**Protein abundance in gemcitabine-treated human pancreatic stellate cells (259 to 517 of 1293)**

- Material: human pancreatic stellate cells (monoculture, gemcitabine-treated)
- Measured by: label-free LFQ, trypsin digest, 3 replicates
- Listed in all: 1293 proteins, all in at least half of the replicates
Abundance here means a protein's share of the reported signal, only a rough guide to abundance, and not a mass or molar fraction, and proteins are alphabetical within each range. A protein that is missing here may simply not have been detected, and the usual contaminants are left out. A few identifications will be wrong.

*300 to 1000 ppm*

| Symbol | Protein |
| --- | --- |
| AARS1 | Alanine--tRNA ligase, cytoplasmic |
| ACAT1 | Acetyl-CoA acetyltransferase, mitochondrial |
| ACLY | ATP-citrate synthase |
| ACO2 | Aconitate hydratase, mitochondrial |
| ACTR3 | Actin-related protein 3 |
| AHCY | Adenosylhomocysteinase |
| AK1 | Adenylate kinase isoenzyme 1 |
| ALDH1B1 | Aldehyde dehydrogenase X, mitochondrial |
| ALDH1L2 | Mitochondrial 10-formyltetrahydrofolate dehydrogenase |
| ALDH9A1 | 4-trimethylaminobutyraldehyde dehydrogenase |
| ANP32A | Acidic leucine-rich nuclear phosphoprotein 32 family member A |
| ANP32B | Acidic leucine-rich nuclear phosphoprotein 32 family member B |
| ANXA11 | Annexin A11 |
| AP2B1 | AP-2 complex subunit beta |
| APEX1 | DNA repair nuclease/redox regulator APEX1 |
| ARPC2 | Actin-related protein 2/3 complex subunit 2 |
| ARPC4 | Actin-related protein 2/3 complex subunit 4 |
| ATOX1 | Copper transport protein ATOX1 |
| ATP2B4 | Plasma membrane calcium-transporting ATPase 4 |
| ATP5F1A | ATP synthase F(1) complex subunit alpha, mitochondrial |
| ATP5F1B | ATP synthase F(1) complex subunit beta, mitochondrial |
| B2M | Beta-2-microglobulin |
| BASP1 | Brain acid soluble protein 1 |
| BDH2 | Dehydrogenase/reductase SDR family member 6 |
| BLVRB | Flavin reductase (NADPH) |
| CALM3/CALM2/CALM1 | Calmodulin-3 |
| CAPZA1 | F-actin-capping protein subunit alpha-1 |
| CARS1 | Cysteine--tRNA ligase, cytoplasmic |
| CAV1 | Caveolin-1 |
| CCT4 | T-complex protein 1 subunit delta |
| CD44 | CD44 antigen |
| CDC37 | Hsp90 co-chaperone Cdc37 |
| CDC42 | Cell division control protein 42 homolog |
| CKB | Creatine kinase B-type |
| CLTA | Clathrin light chain A |
| CLTB | Clathrin light chain B |
| CLTC | Clathrin heavy chain 1 |
| CMPK1 | UMP-CMP kinase |
| CNBP | CCHC-type zinc finger nucleic acid binding protein |
| CNPY2 | Protein canopy homolog 2 |
| COL1A1 | Collagen alpha-1(I) chain |
| COPB1 | Coatomer subunit beta |
| CORO1B | Coronin-1B |
| CSTB | Cystatin-B |
| CTSA | Lysosomal protective protein |
| CTSZ | Cathepsin Z |
| DAP | Death-associated protein 1 |
| DBI | Acyl-CoA-binding protein |
| DBNL | Drebrin-like protein |
| DDT/DDTL | D-dopachrome decarboxylase |
| DLD | Dihydrolipoyl dehydrogenase, mitochondrial |
| DPYSL3 | Dihydropyrimidinase-related protein 3 |
| DSP | Desmoplakin |
| DYNLL1 | Dynein light chain 1, cytoplasmic |
| EDF1 | Endothelial differentiation-related factor 1 |
| EIF1AX/EIF1AY | Eukaryotic translation initiation factor 1A, X-chromosomal |
| EIF2S3/EIF2S3B | Eukaryotic translation initiation factor 2 subunit 3 |
| EIF3A | Eukaryotic translation initiation factor 3 subunit A |
| EIF4A1 | Eukaryotic initiation factor 4A-I |
| EIF4H | Eukaryotic translation initiation factor 4H |
| ELOB | Elongin-B |
| ENAH | Protein enabled homolog |
| EPRS1 | Bifunctional glutamate/proline--tRNA ligase |
| ESD | S-formylglutathione hydrolase |
| ETFA | Electron transfer flavoprotein subunit alpha, mitochondrial |
| ETFB | Electron transfer flavoprotein subunit beta |
| FARSB | Phenylalanine--tRNA ligase beta subunit |
| FAU | Ubiquitin-like FUBI-ribosomal protein eS30 fusion protein |
| FGF2 | Fibroblast growth factor 2 |
| FKBP1A | Peptidyl-prolyl cis-trans isomerase FKBP1A |
| FKBP2 | Peptidyl-prolyl cis-trans isomerase FKBP2 |
| FKBP3 | Peptidyl-prolyl cis-trans isomerase FKBP3 |
| FKBP4 | Peptidyl-prolyl cis-trans isomerase FKBP4 |
| FKBP9 | Peptidyl-prolyl cis-trans isomerase FKBP9 |
| FTL | Ferritin light chain |
| FUS | RNA-binding protein FUS |
| GART | Trifunctional purine biosynthetic protein adenosine-3 |
| GBE1 | 1,4-alpha-glucan-branching enzyme |
| GDI1 | Rab GDP dissociation inhibitor alpha |
| GFPT1 | Glutamine--fructose-6-phosphate aminotransferase [isomerizing] 1 |
| GLO1 | Lactoylglutathione lyase |
| GLUD1/GLUD2 | Glutamate dehydrogenase 1, mitochondrial |
| GNS | N-acetylglucosamine-6-sulfatase |
| GOLGA4 | Golgin subfamily A member 4 |
| GOT2 | Aspartate aminotransferase, mitochondrial |
| GRPEL1 | GrpE protein homolog 1, mitochondrial |
| GSTM2 | Glutathione S-transferase Mu 2 |
| H1-2 | Histone H1.2 |
| H1-5 | Histone H1.5 |
| HADH | Hydroxyacyl-coenzyme A dehydrogenase, mitochondrial |
| HARS1 | Histidine--tRNA ligase, cytoplasmic |
| HDGF | Hepatoma-derived growth factor |
| HEXB | Beta-hexosaminidase subunit beta |
| HMGN1 | Non-histone chromosomal protein HMG-14 |
| HNRNPA0 | Heterogeneous nuclear ribonucleoprotein A0 |
| HNRNPA3 | Heterogeneous nuclear ribonucleoprotein A3 |
| HNRNPH1 | Heterogeneous nuclear ribonucleoprotein H |
| HNRNPL | Heterogeneous nuclear ribonucleoprotein L |
| HNRNPU | Heterogeneous nuclear ribonucleoprotein U |
| HSPA4 | Heat shock 70 kDa protein 4 |
| HYOU1 | Hypoxia up-regulated protein 1 |
| IDH1 | Isocitrate dehydrogenase [NADP] cytoplasmic |
| IQGAP1 | Ras GTPase-activating-like protein IQGAP1 |
| ITGB1 | Integrin beta-1 |
| KIF5B | Kinesin-1 heavy chain |
| KRT18 | Keratin, type I cytoskeletal 18 |
| KRT7 | Keratin, type II cytoskeletal 7 |
| LAMB4 | Laminin subunit beta-4 |
| LMO7 | LIM domain only protein 7 |
| LMOD1 | Leiomodin-1 |
| MANF | Mesencephalic astrocyte-derived neurotrophic factor |
| MAP1A | Microtubule-associated protein 1A |
| MAP1B | Microtubule-associated protein 1B |
| MAPRE1 | Microtubule-associated protein RP/EB family member 1 |
| MARCKS | Myristoylated alanine-rich C-kinase substrate |
| MTPN | Myotrophin |
| MYH14 | Myosin-14 |
| MYL9 | Myosin regulatory light polypeptide 9 |
| MYO1C | Unconventional myosin-Ic |
| NANS | N-acetylneuraminate-9-phosphate synthase |
| NEDD8 | Ubiquitin-like protein NEDD8 |
| NEXN | Nexilin |
| NME1 | Nucleoside diphosphate kinase A |
| NONO | Non-POU domain-containing octamer-binding protein |
| NPC2 | NPC intracellular cholesterol transporter 2 |
| NPEPPS | Puromycin-sensitive aminopeptidase |
| NSFL1C | NSFL1 cofactor p47 |
| NUCKS1 | Nuclear ubiquitous casein and cyclin-dependent kinase substrate 1 |
| NUMA1 | Nuclear mitotic apparatus protein 1 |
| OLA1 | Obg-like ATPase 1 |
| P4HA1 | Prolyl 4-hydroxylase subunit alpha-1 |
| PA2G4 | Proliferation-associated protein 2G4 |
| PACSIN2 | Protein kinase C and casein kinase substrate in neurons protein 2 |
| PALM2AKAP2 | PALM2-AKAP2 fusion protein |
| PAPSS2 | Bifunctional 3'-phosphoadenosine 5'-phosphosulfate synthase 2 |
| PBDC1 | Protein PBDC1 |
| PCBP1 | Poly(rC)-binding protein 1 |
| PCMT1 | Protein-L-isoaspartate(D-aspartate) O-methyltransferase |
| PCNP | PEST proteolytic signal-containing nuclear protein |
| PDAP1 | 28 kDa heat- and acid-stable phosphoprotein |
| PDCD6IP | Programmed cell death 6-interacting protein |
| PDIA6 | Protein disulfide-isomerase A6 |
| PDLIM2 | PDZ and LIM domain protein 2 |
| PDLIM4 | PDZ and LIM domain protein 4 |
| PDLIM7 | PDZ and LIM domain protein 7 |
| PFKP | ATP-dependent 6-phosphofructokinase, platelet type |
| PGD | 6-phosphogluconate dehydrogenase, decarboxylating |
| PGLS | 6-phosphogluconolactonase |
| PGM3 | Phosphoacetylglucosamine mutase |
| PHGDH | D-3-phosphoglycerate dehydrogenase |
| PHPT1 | 14 kDa phosphohistidine phosphatase |
| PKLR | Pyruvate kinase PKLR |
| PLIN3 | Perilipin-3 |
| PLOD2 | Procollagen-lysine,2-oxoglutarate 5-dioxygenase 2 |
| PPA1 | Inorganic pyrophosphatase |
| PRDX4 | Peroxiredoxin-4 |
| PRPS1 | Ribose-phosphate pyrophosphokinase 1 |
| PSMA1 | Proteasome subunit alpha type-1 |
| PSMA3 | Proteasome subunit alpha type-3 |
| PSMA4 | Proteasome subunit alpha type-4 |
| PSMA5 | Proteasome subunit alpha type-5 |
| PSMA6 | Proteasome subunit alpha type-6 |
| PSMA7 | Proteasome subunit alpha type-7 |
| PSMB1 | Proteasome subunit beta type-1 |
| PSMB7 | Proteasome subunit beta type-7 |
| PSMC1 | 26S proteasome regulatory subunit 4 |
| PSMC3 | 26S proteasome regulatory subunit 6A |
| PSMC4 | 26S proteasome regulatory subunit 6B |
| PSMD2 | 26S proteasome non-ATPase regulatory subunit 2 |
| PSME1 | Proteasome activator complex subunit 1 |
| PSME2 | Proteasome activator complex subunit 2 |
| PTGES3 | Prostaglandin E synthase 3 |
| PTMA | Prothymosin alpha |
| PTMS | Parathymosin |
| RAC1/RAC2 | Ras-related C3 botulinum toxin substrate 1 |
| RACK1 | Small ribosomal subunit protein RACK1 |
| RAD23B | UV excision repair protein RAD23 homolog B |
| RANBP1 | Ran-specific GTPase-activating protein |
| RARS1 | Arginine--tRNA ligase, cytoplasmic |
| RDX | Radixin |
| ROCK2 | Rho-associated protein kinase 2 |
| RPL10A | Large ribosomal subunit protein uL1 |
| RPL12 | Large ribosomal subunit protein uL11 |
| RPL15 | Large ribosomal subunit protein eL15 |
| RPL17 | Large ribosomal subunit protein uL22 |
| RPL18 | Large ribosomal subunit protein eL18 |
| RPL18A | Large ribosomal subunit protein eL20 |
| RPL21 | Large ribosomal subunit protein eL21 |
| RPL24 | Large ribosomal subunit protein eL24 |
| RPL27 | Large ribosomal subunit protein eL27 |
| RPL3 | Large ribosomal subunit protein uL3 |
| RPL30 | Large ribosomal subunit protein eL30 |
| RPL34 | Large ribosomal subunit protein eL34 |
| RPL36 | Large ribosomal subunit protein eL36 |
| RPL36AL/RPL36A | Ribosomal protein eL42-like |
| RPL37 | Large ribosomal subunit protein eL37 |
| RPL37A | Large ribosomal subunit protein eL43 |
| RPL7 | Large ribosomal subunit protein uL30 |
| RPL8 | Large ribosomal subunit protein uL2 |
| RPL9 | Large ribosomal subunit protein uL6 |
| RPLP0/RPLP0P6 | Large ribosomal subunit protein uL10 |
| RPS13 | Small ribosomal subunit protein uS15 |
| RPS14 | Small ribosomal subunit protein uS11 |
| RPS15A | Small ribosomal subunit protein uS8 |
| RPS16 | Small ribosomal subunit protein uS9 |
| RPS21 | Small ribosomal subunit protein eS21 |
| RPS23 | Small ribosomal subunit protein uS12 |
| RPS26/RPS26P11 | Small ribosomal subunit protein eS26 |
| RPS27 | Small ribosomal subunit protein eS27 |
| RPS27L | Ribosomal protein eS27-like |
| RPS29 | Small ribosomal subunit protein uS14 |
| RPS4X | Small ribosomal subunit protein eS4, X isoform |
| RPS5 | Small ribosomal subunit protein uS7 |
| RPS9 | Small ribosomal subunit protein uS4 |
| RPSA | Small ribosomal subunit protein uS2 |
| RRBP1 | Ribosome-binding protein 1 |
| RTCB | RNA-splicing ligase RtcB homolog |
| S100A16 | Protein S100-A16 |
| SARS1 | Serine--tRNA ligase, cytoplasmic |
| SBDS | Ribosome maturation protein SBDS |
| SCP2 | Sterol carrier protein 2 |
| SEC13 | Protein SEC13 homolog |
| SEC31A | Protein transport protein Sec31A |
| SERBP1 | SERPINE1 mRNA-binding protein 1 |
| SERPINB6 | Serpin B6 |
| SFPQ | Splicing factor, proline- and glutamine-rich |
| SKP1 | S-phase kinase-associated protein 1 |
| SND1 | Staphylococcal nuclease domain-containing protein 1 |
| SNRPD1 | Small nuclear ribonucleoprotein Sm D1 |
| SOD2 | Superoxide dismutase [Mn], mitochondrial |
| SPTAN1 | Spectrin alpha chain, non-erythrocytic 1 |
| SPTBN1 | Spectrin beta chain, non-erythrocytic 1 |
| SSB | Lupus La protein |
| SSBP1 | Single-stranded DNA-binding protein, mitochondrial |
| ST13/ST13P4/ST13P5 | Hsc70-interacting protein |
| SUB1 | Activated RNA polymerase II transcriptional coactivator p15 |
| SUCLG1 | Succinate--CoA ligase [ADP/GDP-forming] subunit alpha, mitochondrial |
| SYNCRIP | Heterogeneous nuclear ribonucleoprotein Q |
| TARS1 | Threonine--tRNA ligase 1, cytoplasmic |
| TGM2 | Protein-glutamine gamma-glutamyltransferase 2 |
| THBS1 | Thrombospondin-1 |
| TMA7 | Translation machinery-associated protein 7 |
| TMOD3 | Tropomodulin-3 |
| TUBA1C | Tubulin alpha-1C chain |
| TUBB2A/TUBB2B | Tubulin beta-2A chain |
| TWF2 | Twinfilin-2 |
| TXNDC12 | Thioredoxin domain-containing protein 12 |
| TXNDC17 | Thioredoxin domain-containing protein 17 |
| TXNL1 | Thioredoxin-like protein 1 |
| UBE2L3/UBE2L5 | Ubiquitin-conjugating enzyme E2 L3 |
| UBE2V1 | Ubiquitin-conjugating enzyme E2 variant 1 |
| UGP2 | UTP--glucose-1-phosphate uridylyltransferase |
| VARS1 | Valine--tRNA ligase |
| VASP | Vasodilator-stimulated phosphoprotein |
| WARS1 | Tryptophan--tRNA ligase, cytoplasmic |
| XRCC6 | X-ray repair cross-complementing protein 6 |
| YARS1 | Tyrosine--tRNA ligase, cytoplasmic |
| YBX1 | Y-box-binding protein 1 |
| YWHAH | 14-3-3 protein eta |